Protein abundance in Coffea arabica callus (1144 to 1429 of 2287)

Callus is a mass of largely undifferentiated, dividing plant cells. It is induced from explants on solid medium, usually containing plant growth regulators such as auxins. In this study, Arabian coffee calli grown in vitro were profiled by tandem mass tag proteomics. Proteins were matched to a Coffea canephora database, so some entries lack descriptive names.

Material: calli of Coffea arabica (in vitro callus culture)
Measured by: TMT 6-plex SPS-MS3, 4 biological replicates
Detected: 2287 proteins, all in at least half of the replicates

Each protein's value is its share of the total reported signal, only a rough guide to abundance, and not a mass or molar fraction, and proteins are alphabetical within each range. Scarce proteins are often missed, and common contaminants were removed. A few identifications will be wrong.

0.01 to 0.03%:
Gene or accession,Protein,Matched species
accD,"Acetyl-coenzyme A carboxylase carboxyl transferase subunit beta, chloroplastic",Coffea arabica
AHA8,"ATPase 8, plasma membrane-type",Arabidopsis thaliana
CAC2,"Biotin carboxylase, chloroplastic",Arabidopsis thaliana
CC-1,Cytochrome c,Oryza sativa
CDO96764,"Histidinol-phosphate aminotransferase, chloroplastic",
CDO96936,Glycine-rich protein 2,
CDO96958,,
CDO97086,Dynein assembly factor with WDR repeat domains 1,
CDO97093,"Protein TIC 62, chloroplastic",
CDO97128,,
CDO97146,,
CDO97329,Probable pectin methylesterase CGR2,
CDO97352,,
CDO97418,14-3-3-like protein B,
CDO97478,,
CDO97534,"Probable plastid-lipid-associated protein 4, chloroplastic",
CDO97620,Coatomer subunit delta,
CDO97623,"Phosphoribosylamine--glycine ligase, chloroplastic",
CDO97637,,
CDO97658,,
CDO97707,"Arginase 1, mitochondrial",
CDO97866,Phospholipid:diacylglycerol acyltransferase 1,
CDO97909,"Chaperonin CPN60-like 2, mitochondrial",
CDO97944,60S ribosomal protein L28-1,
CDO98014,Malonate--CoA ligase,
CDO98031,Protein disulfide isomerase-like 1-6,
CDO98067,MAR-binding filament-like protein 1-1,
CDO98105,Eukaryotic translation initiation factor 3 subunit I,
CDO98271,,
CDO98316,,
CDO98351,,
CDO98376,Actin-interacting protein 1-2,
CDO98513,Calcium-dependent protein kinase 22,
CDO98640,,
CDO98788,Beta-D-xylosidase 1,
CDO98831,,
CDO99119,"ATP sulfurylase 4, chloroplastic",
CDO99280,,
CDO99391,,
CDO99456,60S ribosomal protein L13a-3,
CDO99475,,
CDO99520,"30S ribosomal protein S5, chloroplastic",
CDO99603,Ran-binding protein M homolog,
CDO99637,"External alternative NAD(P)H-ubiquinone oxidoreductase B2, mitochondrial",
CDO99746,,
CDO99841,"Dihydrolipoyllysine-residue acetyltransferase component 1 of pyruvate dehydrogenase complex, mitochondrial",
CDO99902,Diphosphomevalonate decarboxylase 2,
CDO99907,,
CDO99938,,
CDO99974,,
CDP00192,,
CDP00372,Vesicle transport v-SNARE 12,
CDP00451,"Probable 6-phosphogluconolactonase 3, chloroplastic",
CDP00642,Glutamine--tRNA ligase,
CDP00645,"Cysteine--tRNA ligase 2, cytoplasmic",
CDP00781,Non-functional target of rapamycin complex subunit LST8-2,
CDP00815,Pectinesterase 2,
CDP00865,,
CDP01092,Protein PHOSPHATE-INDUCED 1,
CDP01209,"Adenine phosphoribosyltransferase 1, chloroplastic",
CDP01333,Patatin-like protein 2,
CDP01639,Probable inactive receptor kinase RLK902,
CDP01751,Thioredoxin reductase 2,
CDP01868,"3-dehydroquinate synthase, chloroplastic",
CDP01913,Peptidyl-prolyl cis-trans isomerase Pin1,
CDP02004,,
CDP02102,Universal stress protein A-like protein,
CDP02247,KH domain-containing protein HEN4,
CDP02257,Uncharacterized protein At5g39570,
CDP02507,,
CDP02716,Pyridoxal kinase,
CDP02789,Ultraviolet-B receptor UVR8,
CDP02958,Calmodulin-binding protein 60 C,
CDP02981,NADPH--cytochrome P450 reductase,
CDP02995,Putative glucose-6-phosphate 1-epimerase,
CDP03195,,
CDP03275,Dolichyl-diphosphooligosaccharide--protein glycosyltransferase subunit STT3A,
CDP03347,Aldehyde dehydrogenase family 2 member C4,
CDP03458,,
CDP03557,,
CDP03681,"2-methyl-6-phytyl-1,4-hydroquinone methyltransferase, chloroplastic",
CDP03689,,
CDP03767,,
CDP03794,Nuclear transport factor 2,
CDP03970,,
CDP03973,"Adrenodoxin-like protein 1, mitochondrial",
CDP04034,Probable LRR receptor-like serine/threonine-protein kinase At1g06840,
CDP04175,Calreticulin-3,
CDP04197,Probable eukaryotic translation initiation factor 5-1,
CDP04260,Protein ILITYHIA,
CDP04423,,
CDP04471,,
CDP04540,,
CDP04772,"Translocase of chloroplast 159, chloroplastic",
CDP04941,Protein EXPORTIN 1A,
CDP04959,,
CDP05045,,
CDP05070,Protein BOBBER 1,
CDP05208,Remorin,
CDP05266,"Probable fructokinase-6, chloroplastic",
CDP05604,,
CDP05641,"Photosystem I reaction center subunit psaK, chloroplastic",
CDP05748,Polyadenylate-binding protein RBP45,
CDP05833,Probable NAD(P)H dehydrogenase (quinone) FQR1-like 1,
CDP05842,,
CDP05845,Ubiquitin carboxyl-terminal hydrolase 14,
CDP05852,"Chlorophyll a-b binding protein of LHCII type III, chloroplastic",
CDP05940,Probable protein phosphatase 2C 39,
CDP05954,,
CDP06001,,
CDP06032,Gamma-glutamyl hydrolase 2,
CDP06109,Probable glutathione S-transferase,
CDP06144,Ras-related protein RABB1c,
CDP06228,"PsbP domain-containing protein 6, chloroplastic",
CDP06248,Cytochrome P450 98A3,
CDP06309,"3-oxoacyl-[acyl-carrier-protein] synthase I, chloroplastic",
CDP06317,,
CDP06388,"Protein FATTY ACID EXPORT 3, chloroplastic",
CDP06403,,
CDP06686,,
CDP06846,,
CDP06904,"Uncharacterized protein At2g27730, mitochondrial",
CDP06954,60S acidic ribosomal protein P2B,
CDP07050,,
CDP07208,ABC transporter E family member 2,
CDP07233,,
CDP07338,,
CDP07426,Ultraviolet-B receptor UVR8,
CDP07540,,
CDP07588,"Allene oxide synthase 1, chloroplastic",
CDP07753,,
CDP07840,,
CDP07926,"3-isopropylmalate dehydrogenase 2, chloroplastic",
CDP08119,2-alkenal reductase (NADP(+)-dependent),
CDP08237,,
CDP08335,,
CDP08359,GTP-binding protein YPTM2,
CDP08445,Ubiquitin,
CDP08560,,
CDP08620,"Pyruvate dehydrogenase E1 component subunit alpha-3, chloroplastic",
CDP08637,Cytochrome b5,
CDP08770,,
CDP08838,Remorin,
CDP08841,,
CDP08846,,
CDP08853,"Bifunctional protein FolD 4, chloroplastic",
CDP08863,,
CDP08884,Probable cinnamyl alcohol dehydrogenase 1,
CDP08933,,
CDP08934,40S ribosomal protein S23,
CDP09007,,
CDP09136,Neutral ceramidase 1,
CDP09137,Cytosolic enolase 3,
CDP09141,,
CDP09157,Beta-xylosidase/alpha-L-arabinofuranosidase 2,
CDP09237,Gamma-interferon-responsive lysosomal thiol protein,
CDP09355,,
CDP09361,"Phenylalanine--tRNA ligase alpha subunit, cytoplasmic",
CDP09514,,
CDP09747,Probable phospholipid hydroperoxide glutathione peroxidase,
CDP09869,,
CDP10132,Enoyl-[acyl-carrier-protein] reductase,
CDP10202,,
CDP10249,"Nucleoid-associated protein At2g24020, chloroplastic",
CDP10282,Probable aldo-keto reductase 2,
CDP10310,,
CDP10318,Major allergen Pru ar 1,
CDP10426,,
CDP10753,,
CDP10762,Cyprosin,
CDP10880,Basic endochitinase,
CDP10979,Protein transport protein Sec24-like At4g32640,
CDP11164,Beta-galactosidase 9,
CDP11230,"Phosphatase IMPL1, chloroplastic",
CDP11674,"Uncharacterized protein At1g32220, chloroplastic",
CDP11711,26S proteasome non-ATPase regulatory subunit 13 homolog A,
CDP11724,"Phosphoribulokinase, chloroplastic",
CDP11942,UDP-sugar pyrophosphorylase,
CDP11952,,
CDP12073,"2-C-methyl-D-erythritol 2,4-cyclodiphosphate synthase, chloroplastic",
CDP12197,ABC transporter F family member 3,
CDP12253,,
CDP12299,,
CDP12309,,
CDP12459,,
CDP12591,Berberine bridge enzyme-like 21,
CDP12606,Alpha-glucosidase,
CDP12690,"Rhodanese-like domain-containing protein 11, chloroplastic",
CDP12896,,
CDP13017,3-O-acetylpapaveroxine carboxylesterase CXE1,
CDP13326,,
CDP13483,,
CDP13618,"Photosystem II 10 kDa polypeptide, chloroplastic",
CDP13752,Protein SRC2,
CDP13772,Syntaxin-52,
CDP13862,Superoxide dismutase,
CDP13880,,
CDP13908,,
CDP13918,Alpha-galactosidase 3,
CDP13960,"Biotin carboxyl carrier protein of acetyl-CoA carboxylase 2, chloroplastic",
CDP14020,Phosphoinositide phospholipase C 2,
CDP14199,,
CDP14232,,
CDP14238,Tropinone reductase homolog At2g29150,
CDP14259,,
CDP14280,DEAD-box ATP-dependent RNA helicase 37,
CDP14430,,
CDP14822,Probable protein phosphatase 2C 10,
CDP14990,Mitochondrial import inner membrane translocase subunit TIM8,
CDP15004,4-coumarate--CoA ligase-like 9,
CDP15072,CBBY-like protein,
CDP15100,,
CDP15196,S-adenosylmethionine synthase 3,
CDP15235,,
CDP15321,,
CDP15435,"Signal recognition particle 54 kDa protein, chloroplastic",
CDP15639,,
CDP15690,Pectin acetylesterase 8,
CDP15722,V-type proton ATPase subunit C,
CDP15756,,
CDP15943,Phospholipase A1-II 3,
CDP16017,,
CDP16024,7-deoxyloganetic acid glucosyltransferase,
CDP16031,60S ribosomal protein L27-3,
CDP16100,,
CDP16155,,
CDP16182,Bark storage protein A,
CDP16337,Nascent polypeptide-associated complex subunit alpha-like protein,
CDP16507,"Protein TIC 40, chloroplastic",
CDP16695,Mitochondrial import receptor subunit TOM20,
CDP16734,"Aspartokinase 1, chloroplastic",
CDP16758,"Acetyl-coenzyme A synthetase, chloroplastic/glyoxysomal",
CDP16938,Inosine-5'-monophosphate dehydrogenase,
CDP17035,"Protein translocase subunit SecA, chloroplastic",
CDP17037,"Protoporphyrinogen oxidase, chloroplastic",
CDP17110,,
CDP17114,,
CDP17284,Aspartyl protease AED3,
CDP17582,Transportin-1,
CDP17587,,
CDP17670,,
CDP17953,,
CDP17972,,
CDP18199,Allantoate deiminase 2,
CDP18351,,
CDP18434,,
CDP18534,Binding partner of ACD11 1,
CDP18884,,
CDP18888,Phenylacetaldehyde reductase,
CDP18893,Phenylacetaldehyde reductase,
CDP18953,"Acetyl-CoA acetyltransferase, cytosolic 1",
CDP19122,,
CDP19334,Cinnamoyl-CoA reductase 1,
CDP19352,Nuclear-pore anchor,
CDP19530,"4-hydroxy-tetrahydrodipicolinate synthase, chloroplastic",
CDP19642,,
CDP19676,Calcium-dependent protein kinase SK5,
CDP19840,Trans-resveratrol di-O-methyltransferase,
CDP20044,"Glycine-rich RNA-binding protein 3, mitochondrial",
CDP20082,"Phosphoribosylformylglycinamidine cyclo-ligase, chloroplastic",
CDP20257,"Thioredoxin X, chloroplastic",
CDP20377,Mitogen-activated protein kinase 3,
CDP20599,Probable prolyl 4-hydroxylase 6,
CDP20710,PTI1-like tyrosine-protein kinase 3,
CDP21095,60S ribosomal protein L30,
CDP21255,,
CDP21311,Triacylglycerol lipase OBL1,
CDP21347,,
clpP,ATP-dependent Clp protease proteolytic subunit,Coffea arabica
GAPC1,"Glyceraldehyde-3-phosphate dehydrogenase GAPC1, cytosolic",Arabidopsis thaliana
MPP,Mitochondrial-processing peptidase subunit alpha,Solanum tuberosum
MTHFR2,Methylenetetrahydrofolate reductase (NADH) 2,Arabidopsis thaliana
O81983,Serine--tRNA ligase,Helianthus annuus
O82147,Spermidine synthase,Coffea arabica
P05414,Glycolate oxidase,Spinacia oleracea
P34783,Glyceraldehyde-3-phosphate dehydrogenase,Atriplex nummularia
PGIC1,"Glucose-6-phosphate isomerase, cytosolic 1",Clarkia xantiana
psbB,Photosystem II CP47 reaction center protein,Ranunculus macranthus
psbE,Cytochrome b559 subunit alpha,Oenothera berteroana
Q43299,Phosphoenolpyruvate carboxylase,Amaranthus hypochondriacus
RBCS2,"Ribulose bisphosphate carboxylase small subunit, chloroplastic 2",Solanum tuberosum
RP-P0,Large ribosomal subunit protein uL10,Zea mays
rpl14,Large ribosomal subunit protein uL14c,Coffea arabica
RUB1,Ubiquitin-NEDD8-like protein RUB1,Arabidopsis thaliana
SAM3,S-adenosylmethionine synthase 3,Petunia hybrida
YMF19,Putative ATP synthase protein YMF19,Helianthus annuus